Caenorhabditis elegans nemp-1, Nuclear envelope integral membrane protein

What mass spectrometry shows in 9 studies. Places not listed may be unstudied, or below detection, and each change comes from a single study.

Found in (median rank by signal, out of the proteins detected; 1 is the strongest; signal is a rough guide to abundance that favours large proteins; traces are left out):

• young adult [#2400 of 5400 (1 study)]
• whole animal [#2900 of 5500 (2 studies, 2500 to 3400)]
• whole organism [#3000 of 5300 (1 study)]
• whole body [#3400 of 5300 (4 studies, 2800 to 3500)]

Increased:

• whole 4-day-old adult Caenorhabditis elegans EG1285 unc-47p::GFP GABAergic reporter worms | 200 µg/mL silica nanoparticles vs water mock control | 1.7x (n=6)